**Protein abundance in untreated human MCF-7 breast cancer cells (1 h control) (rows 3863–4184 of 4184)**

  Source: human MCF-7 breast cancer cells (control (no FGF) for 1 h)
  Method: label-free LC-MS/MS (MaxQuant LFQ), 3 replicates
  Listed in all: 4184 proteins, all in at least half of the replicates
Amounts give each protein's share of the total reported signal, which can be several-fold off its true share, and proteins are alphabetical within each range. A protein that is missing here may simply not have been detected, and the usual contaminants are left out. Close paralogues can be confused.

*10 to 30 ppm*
  AATF – Protein AATF
  ACSS2 – Acetyl-coenzyme A synthetase, cytoplasmic
  ACTR6 – Actin-related protein 6
  AFG2B – ATPase family gene 2 protein homolog B
  AFTPH – Aftiphilin
  AGR2 – Anterior gradient protein 2 homolog
  AKAP13 – A-kinase anchor protein 13
  ANKRD50 – Ankyrin repeat domain-containing protein 50
  ANKZF1 – tRNA endonuclease ANKZF1
  ANLN – Anillin
  APLP2 – Amyloid beta precursor like protein 2
  ARB2A – Cotranscriptional regulator ARB2A
  ARL2BP – ADP-ribosylation factor-like protein 2-binding protein
  ATP13A3 – Polyamine-transporting ATPase 13A3
  ATP2B4 – Plasma membrane calcium-transporting ATPase 4
  ATP2C1 – Calcium-transporting ATPase type 2C member 1
  ATRX – Transcriptional regulator ATRX
  B3GLCT – Beta-1,3-glucosyltransferase
  B4GALT3 – Beta-1,4-galactosyltransferase 3
  BAD – Bcl2-associated agonist of cell death
  BCL2L1 – Bcl-2-like protein 1
  BCL7B – B-cell CLL/lymphoma 7 protein family member B
  BLOC1S6 – Biogenesis of lysosome-related organelles complex 1 subunit 6
  C2orf76 – UPF0538 protein C2orf76
  C6orf47 – Uncharacterized protein C6orf47
  C6orf89 – Bombesin receptor-activated protein C6orf89
  CAMSAP2 – Calmodulin-regulated spectrin-associated protein 2
  CASTOR2 – Cytosolic arginine sensor for mTORC1 subunit 2
  CBL – E3 ubiquitin-protein ligase CBL
  CD44 – CD44 antigen
  CDC23 – Cell division cycle protein 23 homolog
  CDC45 – Cell division control protein 45 homolog
  CDK12 – Cyclin-dependent kinase 12
  CDK7 – Cyclin-dependent kinase 7
  CFAP20 – Cilia- and flagella-associated protein 20
  CHD6 – Chromodomain-helicase-DNA-binding protein 6
  CHTF18 – Chromosome transmission fidelity protein 18 homolog
  CNOT11 – CCR4-NOT transcription complex subunit 11
  CNOT4 – CCR4-NOT transcription complex subunit 4
  CSNK1D/CSNK1E – Casein kinase I isoform delta
  CSNK1G3/CSNK1G1/CSNK1G2 – Casein kinase I isoform gamma-3
  CWC22 – Pre-mRNA-splicing factor CWC22 homolog
  DCTN6 – Dynactin subunit 6
  DERA – Deoxyribose-phosphate aldolase
  DLG3 – Disks large homolog 3
  DNLZ – DNL-type zinc finger protein
  DNMT3A – DNA (cytosine-5)-methyltransferase 3A
  DNMT3B – DNA (cytosine-5)-methyltransferase 3B
  DOCK7 – Dedicator of cytokinesis protein 7
  DPCD – Protein DPCD
  ECE1 – Endothelin-converting enzyme 1
  EPN3 – Epsin-3
  EPS8L2 – Epidermal growth factor receptor kinase substrate 8-like protein 2
  ERAP1 – Endoplasmic reticulum aminopeptidase 1
  EVPL – Envoplakin
  FAM20B – Glycosaminoglycan xylosylkinase
  FAM76B – Protein FAM76B
  FANCD2 – Fanconi anemia group D2 protein
  FN1 – Fibronectin
  FUCA2 – Plasma alpha-L-fucosidase
  GALNS – N-acetylgalactosamine-6-sulfatase
  GDE1 – Glycerophosphodiester phosphodiesterase 1
  GFER – FAD-linked sulfhydryl oxidase ALR
  GFM2 – Ribosome-releasing factor 2, mitochondrial
  GOLGA1 – Golgin subfamily A member 1
  GOLT1B – Vesicle transport protein GOT1B
  GTF2H2C/GTF2H2 – General transcription factor IIH subunit 2-like protein
  HAUS1 – HAUS augmin-like complex subunit 1
  HECTD3 – E3 ubiquitin-protein ligase HECTD3
  HIF1AN – Hypoxia-inducible factor 1-alpha inhibitor
  HIP1R – Huntingtin-interacting protein 1-related protein
  HS2ST1 – Heparan sulfate 2-O-sulfotransferase 1
  HSPA13 – Heat shock 70 kDa protein 13
  ICA1 – Islet cell autoantigen 1
  IGF1R – Insulin-like growth factor 1 receptor
  IGF2BP2 – Insulin-like growth factor 2 mRNA-binding protein 2
  IMPACT – Protein IMPACT
  INTS2 – Integrator complex subunit 2
  INTS6 – Integrator complex subunit 6
  INTS9 – Integrator complex subunit 9
  IRAK1 – Interleukin-1 receptor-associated kinase 1
  JMJD6 – Bifunctional arginine demethylase and lysyl-hydroxylase JMJD6
  KCMF1 – E3 ubiquitin-protein ligase KCMF1
  KIAA0319L – Dyslexia-associated protein KIAA0319-like protein
  KIF20A – Kinesin-like protein KIF20A
  KIF21A – Kinesin-like protein KIF21A
  KIF22 – Kinesin-like protein KIF22
  KIF2C – Kinesin-like protein KIF2C
  LLGL1 – Lethal(2) giant larvae protein homolog 1
  LRRFIP2 – Leucine-rich repeat flightless-interacting protein 2
  LTV1 – Protein LTV1 homolog
  LUC7L – Putative RNA-binding protein Luc7-like 1
  MAD2L1BP – MAD2L1-binding protein
  MAP1LC3B2/MAP1LC3B/MAP1LC3A – Microtubule-associated protein 1 light chain 3 beta 2
  MAP2K6 – Dual specificity mitogen-activated protein kinase kinase 6
  MAPK9 – Mitogen-activated protein kinase 9
  MARS2 – Methionine--tRNA ligase, mitochondrial
  MBLAC2 – Acyl-coenzyme A thioesterase MBLAC2
  MDK – Midkine
  ME2 – NAD-dependent malic enzyme, mitochondrial
  MED10 – Mediator of RNA polymerase II transcription subunit 10
  MED13L – Mediator of RNA polymerase II transcription subunit 13-like
  MED9 – Mediator of RNA polymerase II transcription subunit 9
  MEN1 – Menin
  MGAT1 – Alpha-1,3-mannosyl-glycoprotein 2-beta-N-acetylglucosaminyltransferase
  MIDEAS – Mitotic deacetylase-associated SANT domain protein
  MINK1 – Misshapen-like kinase 1
  MLLT1 – Protein ENL
  MMAA – Methylmalonic aciduria type A protein, mitochondrial
  MRPL51 – Large ribosomal subunit protein mL51
  MTCL2 – Microtubule cross-linking factor 2
  MYL6B – Myosin light chain 6B
  MYO18A – Unconventional myosin-XVIIIa
  NABP2 – SOSS complex subunit B1
  NANP – N-acylneuraminate-9-phosphatase
  NBN – Nibrin
  NCAPD3 – Condensin-2 complex subunit D3
  NDUFA1 – NADH dehydrogenase [ubiquinone] 1 alpha subcomplex subunit 1
  NEO1 – Neogenin
  NEU1 – Sialidase-1
  NPNT – Nephronectin
  NRF1 – Nuclear respiratory factor 1
  NSL1 – Kinetochore-associated protein NSL1 homolog
  NT5C2 – Cytosolic purine 5'-nucleotidase
  NTHL1 – Endonuclease III-like protein 1
  NUBPL – Iron-sulfur cluster transfer protein NUBPL
  NUDT16 – U8 snoRNA-decapping enzyme
  NVL – Nuclear valosin-containing protein-like
  OPLAH – 5-oxoprolinase
  ORC4 – Origin recognition complex subunit 4
  PARD3 – Partitioning defective 3 homolog
  PARVB – Beta-parvin
  PAXBP1 – PAX3- and PAX7-binding protein 1
  PCF11 – Pre-mRNA cleavage complex 2 protein Pcf11
  PDCD2 – Programmed cell death protein 2
  PDP1 – [Pyruvate dehydrogenase [acetyl-transferring]]-phosphatase 1, mitochondrial
  PDXP – Chronophin
  PGGT1B – Geranylgeranyl transferase type-1 subunit beta
  PHF10 – PHD finger protein 10
  PIK3R4 – Phosphoinositide 3-kinase regulatory subunit 4
  POGLUT1 – Protein O-glucosyltransferase 1
  POLG2 – DNA polymerase subunit gamma-2
  POLR1B – DNA-directed RNA polymerase I subunit RPA2
  POLR1H – DNA-directed RNA polymerase I subunit RPA12
  POMP – Proteasome maturation protein
  POU2F1/POU2F2/POU2F3 – POU domain, class 2, transcription factor 1
  PPAN – Suppressor of SWI4 1 homolog
  PPP1R21 – Protein phosphatase 1 regulatory subunit 21
  PRKAR1B – cAMP-dependent protein kinase type I-beta regulatory subunit
  PRMT3 – Protein arginine N-methyltransferase 3
  PRPF18 – Pre-mRNA-splicing factor 18
  PSME4 – Proteasome activator complex subunit 4
  PTPMT1 – Phosphatidylglycerophosphatase and protein-tyrosine phosphatase 1
  PTPN12 – Tyrosine-protein phosphatase non-receptor type 12
  PXMP4 – Peroxisomal membrane protein 4
  RAB3IP – Rab-3A-interacting protein
  RAD51C – DNA repair protein RAD51 homolog 3
  RALGAPA1 – Ral GTPase-activating protein subunit alpha-1
  RAPGEF6 – Rap guanine nucleotide exchange factor 6
  RBM5 – RNA-binding protein 5
  RBPMS – RNA-binding protein with multiple splicing
  RFX5 – DNA-binding protein RFX5
  RHOT1 – Mitochondrial Rho GTPase 1
  RIPK2 – Receptor-interacting serine/threonine-protein kinase 2
  RNF214 – RING finger protein 214
  RPP25 – Ribonuclease P protein subunit p25
  RRAGC/RRAGD – Ras-related GTP-binding protein C
  RTCA – RNA 3'-terminal phosphate cyclase
  RXRB – Retinoic acid receptor RXR-beta
  RYBP – RING1 and YY1-binding protein
  SENP3 – Sentrin-specific protease 3
  SGSH – N-sulphoglucosamine sulphohydrolase
  SH3BGRL – Adapter SH3BGRL
  SLC19A1 – Reduced folate transporter
  SLC39A10 – Zinc transporter ZIP10
  SLX9 – Ribosome biogenesis protein SLX9 homolog
  SMAD4 – Mothers against decapentaplegic homolog 4
  SMARCAD1 – SWI/SNF-related matrix-associated actin-dependent regulator of chromatin subfamily A containing DEAD/H box 1
  SMARCD1 – SWI/SNF-related matrix-associated actin-dependent regulator of chromatin subfamily D member 1
  SPART – Spartin
  SPDEF – SAM pointed domain-containing Ets transcription factor
  SRBD1 – S1 RNA-binding domain-containing protein 1
  STAT2 – Signal transducer and activator of transcription 2
  STRIP1 – Striatin-interacting protein 1
  STX8 – Syntaxin-8
  SULT1A3/SULT1A4 – Sulfotransferase 1A3
  SUOX – Sulfite oxidase, mitochondrial
  TACC3 – Transforming acidic coiled-coil-containing protein 3
  TAF4 – Transcription initiation factor TFIID subunit 4
  TAF5 – Transcription initiation factor TFIID subunit 5
  TAF7 – Transcription initiation factor TFIID subunit 7
  TEAD3/TEAD4/TEAD1/… – Transcriptional enhancer factor TEF-5
  TFIP11 – Tuftelin-interacting protein 11
  THBS1 – Thrombospondin-1
  THEM4 – Acyl-coenzyme A thioesterase THEM4
  TMEM209 – Transmembrane protein 209
  TMX3 – Protein disulfide-isomerase TMX3
  TRAPPC1 – Trafficking protein particle complex subunit 1
  TRAPPC12 – Trafficking protein particle complex subunit 12
  TRAPPC5 – Trafficking protein particle complex subunit 5
  TRAPPC6B – Trafficking protein particle complex subunit 6B
  TRIM59 – Tripartite motif-containing protein 59
  TRIP12 – E3 ubiquitin-protein ligase TRIP12
  TTC27 – Tetratricopeptide repeat protein 27
  TTI2 – TELO2-interacting protein 2
  TUBB3 – Tubulin beta-3 chain
  TXNDC15 – Thioredoxin domain-containing protein 15
  UNK – RING finger protein unkempt homolog
  UQCC1 – Ubiquinol-cytochrome c reductase complex assembly factor 1
  USF1 – Upstream stimulatory factor 1
  USP19 – Ubiquitin carboxyl-terminal hydrolase 19
  USP4 – Ubiquitin carboxyl-terminal hydrolase 4
  UTP18 – U3 small nucleolar RNA-associated protein 18 homolog
  UTP20 – Small subunit processome component 20 homolog
  VIRMA – Protein virilizer homolog
  VMA22 – Vacuolar ATPase assembly protein VMA22
  VPS13A – Intermembrane lipid transfer protein VPS13A
  VPS33A – Vacuolar protein sorting-associated protein 33A
  VPS39 – Vam6/Vps39-like protein
  WASL – Actin nucleation-promoting factor WASL
  WDR26 – WD repeat-containing protein 26
  WDR48 – WD repeat-containing protein 48
  WIPF2 – WAS/WASL-interacting protein family member 2
  WRAP53 – Telomerase Cajal body protein 1
  ZBTB10 – Zinc finger and BTB domain-containing protein 10
  ZBTB7B – Zinc finger and BTB domain-containing protein 7B
  ZBTB8OS – Protein archease

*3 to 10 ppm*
  ADGRE5 – Adhesion G protein-coupled receptor E5
  AFF4 – AF4/FMR2 family member 4
  AGFG2 – Arf-GAP domain and FG repeat-containing protein 2
  ANAPC4 – Anaphase-promoting complex subunit 4
  ARHGAP12 – Rho GTPase-activating protein 12
  ARHGDIB – Rho GDP-dissociation inhibitor 2
  ARHGEF10L – Rho guanine nucleotide exchange factor 10-like protein
  ARL15 – ADP-ribosylation factor-like protein 15
  ATF7 – Cyclic AMP-dependent transcription factor ATF-7
  CDC34 – Ubiquitin-conjugating enzyme E2 R1
  CDKN1A – Cyclin-dependent kinase inhibitor 1
  CEP97 – Centrosomal protein of 97 kDa
  COMMD7 – COMM domain-containing protein 7
  COMTD1 – Catechol O-methyltransferase domain-containing protein 1
  CRLF3 – Cytokine receptor-like factor 3
  CSTF2T – Cleavage stimulation factor subunit 2 tau variant
  DCAF5 – DDB1- and CUL4-associated factor 5
  DDX54 – ATP-dependent RNA helicase DDX54
  DDX55 – ATP-dependent RNA helicase DDX55
  ELP3 – Elongator complex protein 3
  ENPP4 – Bis(5'-adenosyl)-triphosphatase ENPP4
  ERCC6L – DNA excision repair protein ERCC-6-like
  FAM118A – Protein FAM118A
  FIBP – Acidic fibroblast growth factor intracellular-binding protein
  FPGS – Folylpolyglutamate synthase, mitochondrial
  GGACT – Gamma-glutamylaminecyclotransferase
  GLMN – Glomulin
  GPAT4 – Glycerol-3-phosphate acyltransferase 4
  GREB1 – Protein GREB1
  GSDMD – Gasdermin-D
  GTPBP3 – 5-taurinomethyluridine-[tRNA] synthase subunit GTPB3, mitochondrial
  GXYLT1 – Glucoside xylosyltransferase 1
  HAUS8 – HAUS augmin-like complex subunit 8
  HOMER1 – Homer protein homolog 1
  HUS1 – Checkpoint protein HUS1
  INTS10 – Integrator complex subunit 10
  IRAK4 – Interleukin-1 receptor-associated kinase 4
  IREB2 – Iron-responsive element-binding protein 2
  KBTBD2 – Kelch repeat and BTB domain-containing protein 2
  KCTD5 – BTB/POZ domain-containing protein KCTD5
  KIF3A – Kinesin-like protein KIF3A
  LAMB3 – Laminin subunit beta-3
  LMTK2 – Serine/threonine-protein kinase LMTK2
  LPIN3 – Phosphatidate phosphatase LPIN3
  LTN1 – E3 ubiquitin-protein ligase listerin
  MED20 – Mediator of RNA polymerase II transcription subunit 20
  MED24 – Mediator of RNA polymerase II transcription subunit 24
  MREG – Melanoregulin
  MT-ND4 – NADH-ubiquinone oxidoreductase chain 4
  MT-ND5 – NADH-ubiquinone oxidoreductase chain 5
  MTA3 – Metastasis-associated protein MTA3
  MTMR14 – Phosphatidylinositol-3,5-bisphosphate 3-phosphatase MTMR14
  NCS1 – Neuronal calcium sensor 1
  NDUFAF5 – Arginine-hydroxylase NDUFAF5, mitochondrial
  NFIX – Nuclear factor 1 X-type
  NFKBIE – NF-kappa-B inhibitor epsilon
  NMNAT1 – Nicotinamide/nicotinic acid mononucleotide adenylyltransferase 1
  NOTCH3 – Neurogenic locus notch homolog protein 3
  PARG – Poly(ADP-ribose) glycohydrolase
  PARVA – Alpha-parvin
  PDCD2L – Programmed cell death protein 2-like
  PI4K2A – Phosphatidylinositol 4-kinase type 2-alpha
  PIK3CB – Phosphatidylinositol 4,5-bisphosphate 3-kinase catalytic subunit beta isoform
  PLOD2 – Procollagen-lysine,2-oxoglutarate 5-dioxygenase 2
  PNMA1 – Paraneoplastic antigen Ma1
  POLR1F – DNA-directed RNA polymerase I subunit RPA43
  PPIP5K2 – Inositol hexakisphosphate and diphosphoinositol-pentakisphosphate kinase 2
  PTAR1 – Protein prenyltransferase alpha subunit repeat-containing protein 1
  QKI – KH domain-containing RNA-binding protein QKI
  RAD9A – Cell cycle checkpoint control protein RAD9A
  RARS2 – Probable arginine--tRNA ligase, mitochondrial
  RBM19 – Probable RNA-binding protein 19
  REXO4 – RNA exonuclease 4
  RTN4IP1 – NAD(P)H oxidoreductase RTN4IP1, mitochondrial
  SCRN3 – Secernin-3
  SDCBP – Syntenin-1
  SEC24D – Protein transport protein Sec24D
  SETMAR – Histone-lysine N-methyltransferase SETMAR
  SIRT3 – NAD-dependent protein deacetylase sirtuin-3, mitochondrial
  SLC4A7 – Sodium bicarbonate cotransporter 3
  SLC5A6 – Sodium-dependent multivitamin transporter
  SNX4 – Sorting nexin-4
  TBC1D13 – TBC1 domain family member 13
  TDP1 – Tyrosyl-DNA phosphodiesterase 1
  TFB2M – Dimethyladenosine transferase 2, mitochondrial
  TMF1 – TATA element modulatory factor
  TRAPPC2/TRAPPC2B – Trafficking protein particle complex subunit 2
  TUT1 – Speckle targeted PIP5K1A-regulated poly(A) polymerase
  UAP1L1 – UDP-N-acetylhexosamine pyrophosphorylase-like protein 1
  UGT1A6 – UDP-glucuronosyltransferase 1A6
  UPF3B – Regulator of nonsense transcripts 3B
  USP16 – Ubiquitin carboxyl-terminal hydrolase 16
  VPS37A – Vacuolar protein sorting-associated protein 37A
  ZNF318 – Zinc finger protein 318

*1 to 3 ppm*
  VGF – Neurosecretory protein VGF